**SAUSA300_0696 – 6-carboxy-5,6,7,8-tetrahydropterin synthase in Staphylococcus aureus**

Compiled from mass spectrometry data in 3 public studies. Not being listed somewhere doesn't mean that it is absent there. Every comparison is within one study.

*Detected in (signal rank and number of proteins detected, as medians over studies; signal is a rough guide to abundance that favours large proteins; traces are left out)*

cultured cells | rank 920 of 1900 (3 studies, 760 to 920)

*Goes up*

Staphylococcus aureus USA300 LAC wild-type cells grown in TSB; 500 µM 2,2-dipyridyl (6 h) vs untreated: 1.8x (n=3)
Staphylococcus aureus USA300 Lac (JE2) cells; 6 µM L15 (5 h) vs DMSO: 1.9x (n=4)